== Pseudomonas aeruginosa PA14_42220 (cyclic-guanylate-specific phosphodiesterase) ==

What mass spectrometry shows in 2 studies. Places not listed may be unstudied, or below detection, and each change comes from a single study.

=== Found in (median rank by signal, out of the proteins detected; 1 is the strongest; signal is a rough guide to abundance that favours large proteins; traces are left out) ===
- cultured cells; no. 2800 of 4400 (1 study)

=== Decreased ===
- nutrient-replete growth vs 48 h nitrogen starvation [Pseudomonas aeruginosa UCBPP-PA14 cells in MOPS minimal medium]: 2.4x (n=4)
- 3 h vs 1 h of growth [Pseudomonas aeruginosa PA14 liquid cultures]: 1.6x (n=4)
- 6 h vs 1 h of growth [Pseudomonas aeruginosa PA14 liquid cultures]: 1.5x (n=4)
- 10 h vs 1 h of growth [Pseudomonas aeruginosa PA14 liquid cultures]: 1.5x (n=4)